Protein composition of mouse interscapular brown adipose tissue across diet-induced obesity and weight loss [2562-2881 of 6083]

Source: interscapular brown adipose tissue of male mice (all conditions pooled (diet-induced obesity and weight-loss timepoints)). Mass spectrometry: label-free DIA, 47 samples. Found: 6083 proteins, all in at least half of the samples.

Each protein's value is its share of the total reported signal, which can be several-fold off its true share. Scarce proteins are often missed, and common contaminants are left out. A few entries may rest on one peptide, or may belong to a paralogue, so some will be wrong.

- Galnt2 (Polypeptide N-acetylgalactosaminyltransferase 2)	22 ppm
- Pds5b (Sister chromatid cohesion protein PDS5 homolog B)	22 ppm
- Rptor (Regulatory-associated protein of mTOR)	22 ppm
- Plbd2 (Putative phospholipase B-like 2)	22 ppm
- F3 (Tissue factor)	22 ppm
- Rbpms (RNA-binding protein with multiple splicing)	22 ppm
- Irf3 (Interferon regulatory factor 3)	22 ppm
- Rabggta (Geranylgeranyl transferase type-2 subunit alpha)	22 ppm
- Smap1 (Stromal membrane-associated protein 1)	22 ppm
- Atg3 (Ubiquitin-like-conjugating enzyme ATG3)	22 ppm
- Tmbim6 (Bax inhibitor 1)	22 ppm
- Pigk (GPI-anchor transamidase)	22 ppm
- Coq4 (Ubiquinone biosynthesis protein COQ4 homolog, mitochondrial)	22 ppm
- Aldh16a1 (Aldehyde dehydrogenase family 16 member A1)	22 ppm
- Pdlim1 (PDZ and LIM domain protein 1)	21 ppm
- Emc8 (ER membrane protein complex subunit 8)	21 ppm
- Acp2 (Lysosomal acid phosphatase)	21 ppm
- Cul4b (Cullin-4B)	21 ppm
- Pter (N-acetyltaurine hydrolase)	21 ppm
- Lamtor4 (Ragulator complex protein LAMTOR4)	21 ppm
- Uros (Uroporphyrinogen-III synthase)	21 ppm
- Sult1a1 (Sulfotransferase 1A1)	21 ppm
- Plcg1 (1-phosphatidylinositol 4,5-bisphosphate phosphodiesterase gamma-1)	21 ppm
- Guk1 (Guanylate kinase)	21 ppm
- Mogs (Mannosyl-oligosaccharide glucosidase)	21 ppm
- Eif2b5 (Translation initiation factor eIF2B subunit epsilon)	21 ppm
- Immp2l (Mitochondrial inner membrane protease subunit 2)	21 ppm
- Gng5 (Guanine nucleotide-binding protein G(I)/G(S)/G(O) subunit gamma-5)	21 ppm
- Tmem254 (Transmembrane protein 254)	21 ppm
- Babam2 (BRISC and BRCA1-A complex member 2)	21 ppm
- Plp2 (Proteolipid protein 2)	21 ppm
- Lyn (Tyrosine-protein kinase Lyn)	21 ppm
- Tbcd (Tubulin-specific chaperone D)	21 ppm
- Nmnat1 (Nicotinamide/nicotinic acid mononucleotide adenylyltransferase 1)	21 ppm
- Spcs1 (Signal peptidase complex subunit 1)	21 ppm
- Hgsnat (Heparan-alpha-glucosaminide N-acetyltransferase)	21 ppm
- Cnn3 (Calponin-3)	21 ppm
- Synpo2 (Synaptopodin-2)	21 ppm
- Ethe1 (Persulfide dioxygenase ETHE1, mitochondrial)	21 ppm
- Erlin1 (Erlin-1)	21 ppm
- Cfh (Complement factor H)	21 ppm
- Dmac1 (Distal membrane-arm assembly complex protein 1)	21 ppm
- Acbd5 (Acyl-CoA-binding domain-containing protein 5)	21 ppm
- Hcfc1 (Host cell factor 1)	21 ppm
- Klhl41 (Kelch-like protein 41)	21 ppm
- Ccdc127 (Coiled-coil domain-containing protein 127)	21 ppm
- Smim12 (Small integral membrane protein 12)	21 ppm
- Prxl2b (Prostamide/prostaglandin F synthase)	21 ppm
- Rcc2 (Protein RCC2)	21 ppm
- Vmp1 (Vacuole membrane protein 1)	21 ppm
- Arpp19 (cAMP-regulated phosphoprotein 19)	21 ppm
- Pip4p1 (Type 1 phosphatidylinositol 4,5-bisphosphate 4-phosphatase)	21 ppm
- Pex16 (Peroxisomal membrane protein PEX16)	21 ppm
- Commd2 (COMM domain-containing protein 2)	21 ppm
- Lrpap1 (Alpha-2-macroglobulin receptor-associated protein)	21 ppm
- Ighv1-62-3/Ighv1-72 (Ig heavy chain V region 1-62-3)	21 ppm
- Elovl5 (Very long chain fatty acid elongase 5)	21 ppm
- Uap1l1 (UDP-N-acetylhexosamine pyrophosphorylase-like protein 1)	21 ppm
- Iscu (Iron-sulfur cluster assembly enzyme ISCU)	21 ppm
- Mtus1 (Microtubule-associated tumor suppressor 1 homolog)	21 ppm
- Mrps18a (Large ribosomal subunit protein mL66)	21 ppm
- Atp2b1 (Plasma membrane calcium-transporting ATPase 1)	21 ppm
- Snap29 (Synaptosomal-associated protein 29)	21 ppm
- Ppp1cc (Serine/threonine-protein phosphatase PP1-gamma catalytic subunit)	21 ppm
- Srrm2 (Serine/arginine repetitive matrix protein 2)	21 ppm
- Tpmt (Thiopurine S-methyltransferase)	21 ppm
- Myo5a (Unconventional myosin-Va)	21 ppm
- Ddx21 (Nucleolar RNA helicase 2)	21 ppm
- Sugct (Succinyl-CoA:glutarate CoA-transferase)	21 ppm
- Ckap5 (Cytoskeleton-associated protein 5)	21 ppm
- Lias (Lipoyl synthase, mitochondrial)	21 ppm
- Tcap (Telethonin)	21 ppm
- Atp9a (Probable phospholipid-transporting ATPase IIA)	21 ppm
- Slc66a3 (Solute carrier family 66 member 3)	21 ppm
- Mrpl55 (Large ribosomal subunit protein mL55)	21 ppm
- Trappc1 (Trafficking protein particle complex subunit 1)	21 ppm
- Hgs (Hepatocyte growth factor-regulated tyrosine kinase substrate)	21 ppm
- Safb (Scaffold attachment factor B1)	20 ppm
- Prune1 (Exopolyphosphatase PRUNE1)	20 ppm
- Tmem19 (Transmembrane protein 19)	20 ppm
- Pitpnc1 (Cytoplasmic phosphatidylinositol transfer protein 1)	20 ppm
- Spag9 (C-Jun-amino-terminal kinase-interacting protein 4)	20 ppm
- Lims1 (LIM and senescent cell antigen-like-containing domain protein 1)	20 ppm
- Kdsr (3-ketodihydrosphingosine reductase)	20 ppm
- Rbm39 (RNA-binding protein 39)	20 ppm
- Commd3 (COMM domain-containing protein 3)	20 ppm
- Mrm2 (rRNA methyltransferase 2, mitochondrial)	20 ppm
- Skic8 (Superkiller complex protein 8)	20 ppm
- Mgat1 (Alpha-1,3-mannosyl-glycoprotein 2-beta-N-acetylglucosaminyltransferase)	20 ppm
- Mup20 (Major urinary protein 20)	20 ppm
- Slfnl1 (Schlafen-like protein 1)	20 ppm
- Rigi (Antiviral innate immune response receptor RIG-I)	20 ppm
- Sord (Sorbitol dehydrogenase)	20 ppm
- Anp32b (Acidic leucine-rich nuclear phosphoprotein 32 family member B)	20 ppm
- Nr1h3 (Oxysterols receptor LXR-alpha)	20 ppm
- Lancl1 (Glutathione S-transferase LANCL1)	20 ppm
- Rcn3 (Reticulocalbin-3)	20 ppm
- Strn (Striatin)	20 ppm
- Retreg3 (Reticulophagy regulator 3)	20 ppm
- Acaa1b (3-ketoacyl-CoA thiolase B, peroxisomal)	20 ppm
- Trappc6b (Trafficking protein particle complex subunit 6B)	20 ppm
- Csrp3 (Cysteine and glycine-rich protein 3)	20 ppm
- Syne1 (Nesprin-1)	20 ppm
- Cars2 (Probable cysteine--tRNA ligase, mitochondrial)	20 ppm
- Prkaa2 (5'-AMP-activated protein kinase catalytic subunit alpha-2)	20 ppm
- Ncstn (Nicastrin)	20 ppm
- Hydin (Hydrocephalus-inducing protein)	20 ppm
- Mrpl48 (Large ribosomal subunit protein mL48)	20 ppm
- Q6PIU9 (Uncharacterized protein FLJ45252 homolog)	20 ppm
- Polr2a (DNA-directed RNA polymerase II subunit RPB1)	20 ppm
- Gar1 (H/ACA ribonucleoprotein complex subunit 1)	20 ppm
- Fitm1 (Fat storage-inducing transmembrane protein 1)	20 ppm
- Abca6 (ATP-binding cassette sub-family A member 6)	20 ppm
- Sh3bgrl2 (SH3 domain-binding glutamic acid-rich-like protein 2)	20 ppm
- Eif2b1 (Translation initiation factor eIF2B subunit alpha)	20 ppm
- Mob4 (MOB-like protein phocein)	20 ppm
- Slc25a23 (Mitochondrial adenyl nucleotide antiporter SLC25A23)	20 ppm
- Umps (Uridine 5'-monophosphate synthase)	20 ppm
- Fbxo6 (F-box only protein 6)	20 ppm
- Sorbs3 (Vinexin)	20 ppm
- Picalm (Phosphatidylinositol-binding clathrin assembly protein)	20 ppm
- Abcf2 (ATP-binding cassette sub-family F member 2)	20 ppm
- Carmil1 (F-actin-uncapping protein LRRC16A)	20 ppm
- M6pr (Cation-dependent mannose-6-phosphate receptor)	20 ppm
- Agrn (Agrin)	20 ppm
- Tomm40l (Mitochondrial import receptor subunit TOM40B)	20 ppm
- Dpp7 (Dipeptidyl peptidase 2)	20 ppm
- Naa10 (N-alpha-acetyltransferase 10)	20 ppm
- Nmb (Neuromedin-B)	20 ppm
- Dpy30 (Protein dpy-30 homolog)	20 ppm
- Thrap3 (Thyroid hormone receptor-associated protein 3)	20 ppm
- Alpl (Alkaline phosphatase, tissue-nonspecific isozyme)	20 ppm
- Mcu (Calcium uniporter protein, mitochondrial)	20 ppm
- P01843 (Ig lambda-1 chain C region)	20 ppm
- Ctsc (Dipeptidyl peptidase 1)	20 ppm
- Prorsd1 (Prolyl-tRNA synthetase associated domain-containing protein 1)	20 ppm
- Lgmn (Legumain)	20 ppm
- Dnm1 (Dynamin-1)	20 ppm
- Shpk (Sedoheptulokinase)	20 ppm
- Acox3 (Peroxisomal acyl-coenzyme A oxidase 3)	19 ppm
- Hmga1 (High mobility group protein HMG-I/HMG-Y)	19 ppm
- Cox11 (Cytochrome c oxidase assembly protein COX11, mitochondrial)	19 ppm
- Ap3m1 (AP-3 complex subunit mu-1)	19 ppm
- Hacl1 (2-hydroxyacyl-CoA lyase 1)	19 ppm
- Ssr3 (Translocon-associated protein subunit gamma)	19 ppm
- Tnks1bp1 (182 kDa tankyrase-1-binding protein)	19 ppm
- Nfia (Nuclear factor 1 A-type)	19 ppm
- Mrpl35 (Large ribosomal subunit protein bL35m)	19 ppm
- Cars1 (Cysteine--tRNA ligase, cytoplasmic)	19 ppm
- Vtn (Vitronectin)	19 ppm
- Cfi (Complement factor I)	19 ppm
- Parp3 (Protein mono-ADP-ribosyltransferase PARP3)	19 ppm
- Sdsl (Serine dehydratase-like)	19 ppm
- Tor1aip2 (Torsin-1A-interacting protein 2)	19 ppm
- Alox12 (Polyunsaturated fatty acid lipoxygenase ALOX12)	19 ppm
- Klhl40 (Kelch-like protein 40)	19 ppm
- Arfgef2 (Brefeldin A-inhibited guanine nucleotide-exchange protein 2)	19 ppm
- Hscb (Iron-sulfur cluster co-chaperone protein HscB)	19 ppm
- Clasp2 (CLIP-associating protein 2)	19 ppm
- Rab22a (Ras-related protein Rab-22A)	19 ppm
- Sbds (Ribosome maturation protein SBDS)	19 ppm
- Vamp2 (Vesicle-associated membrane protein 2)	19 ppm
- Faf1 (FAS-associated factor 1)	19 ppm
- Trdn (Triadin)	19 ppm
- Smarca5 (SWI/SNF-related matrix-associated actin-dependent regulator of chromatin subfamily A member 5)	19 ppm
- Rexo2 (Oligoribonuclease, mitochondrial)	19 ppm
- Slc12a7 (Solute carrier family 12 member 7)	19 ppm
- Enpp4 (Bis(5'-adenosyl)-triphosphatase enpp4)	19 ppm
- Acy1 (Aminoacylase-1)	19 ppm
- Ybx2 (Y-box-binding protein 2)	19 ppm
- Kras (GTPase KRas)	19 ppm
- Tpd52 (Tumor protein D52)	19 ppm
- Tapbp (Tapasin)	19 ppm
- Vps36 (Vacuolar protein-sorting-associated protein 36)	19 ppm
- Ubqln2 (Ubiquilin-2)	19 ppm
- Rbm3 (RNA-binding protein 3)	19 ppm
- Selenof (Selenoprotein F)	19 ppm
- Mapk12 (Mitogen-activated protein kinase 12)	19 ppm
- Plcb3 (1-phosphatidylinositol 4,5-bisphosphate phosphodiesterase beta-3)	19 ppm
- Stam (Signal transducing adapter molecule 1)	19 ppm
- Ttc7b (Tetratricopeptide repeat protein 7B)	19 ppm
- Ciapin1 (Anamorsin)	19 ppm
- Huwe1 (E3 ubiquitin-protein ligase HUWE1)	19 ppm
- Psmb10 (Proteasome subunit beta type-10)	19 ppm
- Ero1a (ERO1-like protein alpha)	19 ppm
- Grb2 (Growth factor receptor-bound protein 2)	19 ppm
- Mfge8 (Lactadherin)	19 ppm
- Pym1 (Partner of Y14 and mago)	19 ppm
- Apod (Apolipoprotein D)	19 ppm
- Hdac10 (Polyamine deacetylase HDAC10)	19 ppm
- Snrpc (U1 small nuclear ribonucleoprotein C)	19 ppm
- Aars2 (Alanine--tRNA ligase, mitochondrial)	19 ppm
- Nnmt (Nicotinamide N-methyltransferase)	19 ppm
- Shtn1 (Shootin-1)	19 ppm
- Kpna1 (Importin subunit alpha-5)	19 ppm
- Sun2 (SUN domain-containing protein 2)	19 ppm
- Aak1 (AP2-associated protein kinase 1)	19 ppm
- Sumo1 (Small ubiquitin-related modifier 1)	19 ppm
- Usp15 (Ubiquitin carboxyl-terminal hydrolase 15)	19 ppm
- Bet1 (BET1 homolog)	19 ppm
- Skt (Sickle tail protein)	19 ppm
- Lmcd1 (LIM and cysteine-rich domains protein 1)	19 ppm
- Cdnf (Cerebral dopamine neurotrophic factor)	19 ppm
- Fntb (Protein farnesyltransferase subunit beta)	19 ppm
- Manf (Mesencephalic astrocyte-derived neurotrophic factor)	19 ppm
- Tial1 (Nucleolysin TIAR)	19 ppm
- Rbpms2 (RNA-binding protein with multiple splicing 2)	19 ppm
- Anks1a (Ankyrin repeat and SAM domain-containing protein 1A)	19 ppm
- Chordc1 (Cysteine and histidine-rich domain-containing protein 1)	19 ppm
- Sec14l4 (SEC14-like protein 4)	19 ppm
- Afg3l1 (Mitochondrial inner membrane m-AAA protease component AFG3L1)	19 ppm
- Ccny (Cyclin-Y)	18 ppm
- Slc44a1 (Choline transporter-like protein 1)	18 ppm
- Hmgcs1 (Hydroxymethylglutaryl-CoA synthase, cytoplasmic)	18 ppm
- Slc31a1 (High affinity copper uptake protein 1)	18 ppm
- Scamp3 (Secretory carrier-associated membrane protein 3)	18 ppm
- Hsdl1 (Inactive hydroxysteroid dehydrogenase-like protein 1)	18 ppm
- Palm (Paralemmin-1)	18 ppm
- Cd2ap (CD2-associated protein)	18 ppm
- Gns (N-acetylglucosamine-6-sulfatase)	18 ppm
- Akap9 (A-kinase anchor protein 9)	18 ppm
- Mblac2 (Acyl-coenzyme A thioesterase MBLAC2)	18 ppm
- Surf4 (Surfeit locus protein 4)	18 ppm
- Mrpl57 (Large ribosomal subunit protein mL63)	18 ppm
- Il10 (Interleukin-10)	18 ppm
- Ptpn3 (Tyrosine-protein phosphatase non-receptor type 3)	18 ppm
- Phlda3 (Pleckstrin homology-like domain family A member 3)	18 ppm
- Lsm8 (U6 snRNA-associated Sm-like protein LSm8)	18 ppm
- Cds2 (Phosphatidate cytidylyltransferase 2)	18 ppm
- Prkd1 (Serine/threonine-protein kinase D1)	18 ppm
- Nudcd2 (NudC domain-containing protein 2)	18 ppm
- Elac2 (Zinc phosphodiesterase ELAC protein 2)	18 ppm
- Fam210b (Protein FAM210B, mitochondrial)	18 ppm
- Rock2 (Rho-associated protein kinase 2)	18 ppm
- Ssrp1 (FACT complex subunit SSRP1)	18 ppm
- Agxt2 (Alanine--glyoxylate aminotransferase 2, mitochondrial)	18 ppm
- Chmp3 (Charged multivesicular body protein 3)	18 ppm
- Uimc1 (BRCA1-A complex subunit RAP80)	18 ppm
- Myl2 (Myosin regulatory light chain 2, ventricular/cardiac muscle isoform)	18 ppm
- Cad (Multifunctional protein CAD)	18 ppm
- Gucy1b1 (Guanylate cyclase soluble subunit beta-1)	18 ppm
- Ube3a (Ubiquitin-protein ligase E3A)	18 ppm
- Rab11a (Ras-related protein Rab-11A)	18 ppm
- Hypk (Huntingtin-interacting protein K)	18 ppm
- Ap3s1 (AP-3 complex subunit sigma-1)	18 ppm
- Pptc7 (Protein phosphatase PTC7 homolog)	18 ppm
- Tmem30a (Cell cycle control protein 50A)	18 ppm
- Alg2 (Alpha-1,3/1,6-mannosyltransferase ALG2)	18 ppm
- Slmap (Sarcolemmal membrane-associated protein)	18 ppm
- Drg1 (Developmentally-regulated GTP-binding protein 1)	18 ppm
- Itpk1 (Inositol-tetrakisphosphate 1-kinase)	18 ppm
- Trim72 (Tripartite motif-containing protein 72)	18 ppm
- Podxl (Podocalyxin)	18 ppm
- Serpina6 (Corticosteroid-binding globulin)	18 ppm
- Hhatl (Protein-cysteine N-palmitoyltransferase HHAT-like protein)	18 ppm
- Nrdc (Nardilysin)	18 ppm
- Ndufaf5 (Arginine-hydroxylase NDUFAF5, mitochondrial)	18 ppm
- Synm (Synemin)	18 ppm
- Stxbp2 (Syntaxin-binding protein 2)	18 ppm
- Tnni1 (Troponin I, slow skeletal muscle)	18 ppm
- Dnajb6 (DnaJ homolog subfamily B member 6)	18 ppm
- Ehbp1l1 (EH domain-binding protein 1-like protein 1)	18 ppm
- Gnpnat1 (Glucosamine 6-phosphate N-acetyltransferase)	18 ppm
- Mybbp1a (Myb-binding protein 1A)	18 ppm
- Cdk6 (Cyclin-dependent kinase 6)	18 ppm
- Dhx30 (ATP-dependent RNA helicase DHX30)	18 ppm
- Fnbp1l (Formin-binding protein 1-like)	18 ppm
- Map2k6 (Dual specificity mitogen-activated protein kinase kinase 6)	18 ppm
- Slc25a15 (Mitochondrial ornithine transporter 1)	18 ppm
- Hpcal1 (Hippocalcin-like protein 1)	18 ppm
- Mrps18b (Small ribosomal subunit protein mS40)	18 ppm
- Hddc2 (5'-deoxynucleotidase HDDC2)	18 ppm
- Npc1 (NPC intracellular cholesterol transporter 1)	18 ppm
- Pf4 (Platelet factor 4)	18 ppm
- Chd4 (Chromodomain-helicase-DNA-binding protein 4)	18 ppm
- Ppp2r5b (Serine/threonine-protein phosphatase 2A 56 kDa regulatory subunit beta isoform)	18 ppm
- Fam120c (Constitutive coactivator of PPAR-gamma-like protein 2)	18 ppm
- Acsl4 (Long-chain-fatty-acid--CoA ligase 4)	18 ppm
- Csnk1a1 (Casein kinase I isoform alpha)	18 ppm
- Use1 (Vesicle transport protein USE1)	18 ppm
- Dr1 (Protein Dr1)	18 ppm
- Akap12 (A-kinase anchor protein 12)	18 ppm
- Alkbh3 (Alpha-ketoglutarate-dependent dioxygenase alkB homolog 3)	18 ppm
- Ttc9c (Tetratricopeptide repeat protein 9C)	18 ppm
- Nadk (NAD kinase)	17 ppm
- Cdc16 (Cell division cycle protein 16 homolog)	17 ppm
- Stk38 (Serine/threonine-protein kinase 38)	17 ppm
- Nudt3 (Diphosphoinositol polyphosphate phosphohydrolase 1)	17 ppm
- Scrib (Protein scribble homolog)	17 ppm
- Gnpda2 (Glucosamine-6-phosphate deaminase 2)	17 ppm
- Creg1 (Protein CREG1)	17 ppm
- Sec24a (Protein transport protein Sec24A)	17 ppm
- Abcd4 (Lysosomal cobalamin transporter ABCD4)	17 ppm
- Nfkb1 (Nuclear factor NF-kappa-B p105 subunit)	17 ppm
- Wipi2 (WD repeat domain phosphoinositide-interacting protein 2)	17 ppm
- Pcna (Proliferating cell nuclear antigen)	17 ppm
- Camk2g (Calcium/calmodulin-dependent protein kinase type II subunit gamma)	17 ppm
- Ranbp2 (E3 SUMO-protein ligase RanBP2)	17 ppm
- Zyx (Zyxin)	17 ppm
- Ears2 (Nondiscriminating glutamyl-tRNA synthetase EARS2, mitochondrial)	17 ppm
- Cox19 (Cytochrome c oxidase assembly protein COX19)	17 ppm
- P18528 (Ig heavy chain V region 6.96)	17 ppm
- Dcps (m7GpppX diphosphatase)	17 ppm
- Bak1 (Bcl-2 homologous antagonist/killer)	17 ppm
- Srsf10 (Serine/arginine-rich splicing factor 10)	17 ppm
- Arpin (Arpin)	17 ppm
- Pde12 (2',5'-phosphodiesterase 12)	17 ppm
- Tmem79 (Transmembrane protein 79)	17 ppm
- Abhd4 ((Lyso)-N-acylphosphatidylethanolamine lipase)	17 ppm
- Bnip3 (BCL2/adenovirus E1B 19 kDa protein-interacting protein 3)	17 ppm
- Chtf18 (Chromosome transmission fidelity protein 18 homolog)	17 ppm
- Gltp (Glycolipid transfer protein)	17 ppm
- Arhgef1 (Rho guanine nucleotide exchange factor 1)	17 ppm
- Vps52 (Vacuolar protein sorting-associated protein 52 homolog)	17 ppm
- Ndufaf6 (NADH dehydrogenase (ubiquinone) complex I, assembly factor 6)	17 ppm
- Oard1 (ADP-ribose glycohydrolase OARD1)	17 ppm
- Fastkd2 (FAST kinase domain-containing protein 2, mitochondrial)	17 ppm
- Yif1b (Protein YIF1B)	17 ppm
- Tpr (Nucleoprotein TPR)	17 ppm
- Smc3 (Structural maintenance of chromosomes protein 3)	17 ppm